**Caenorhabditis elegans CELE_F17C11.7 – Phosphatidylinositol glycan, class T**

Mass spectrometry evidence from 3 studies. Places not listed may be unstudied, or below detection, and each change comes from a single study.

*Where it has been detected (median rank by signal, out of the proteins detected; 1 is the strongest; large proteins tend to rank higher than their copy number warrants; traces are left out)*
- young adult  rank 3600 of 5400 (1 study)

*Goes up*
- day 15 vs day 1 of adulthood, wild type — whole adult C. elegans worms — 3.5x (n=4)

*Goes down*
- UV-B (60 mJ/cm2, 6 h) vs mock treatment — whole L1 larvae of Caenorhabditis elegans (wild type N2) — 2.1x (n=5)
- UV-B (60 mJ/cm2, 6 h) vs mock treatment — whole L1 larvae of Caenorhabditis elegans lin-52(n771) mutants — 2.1x (n=5)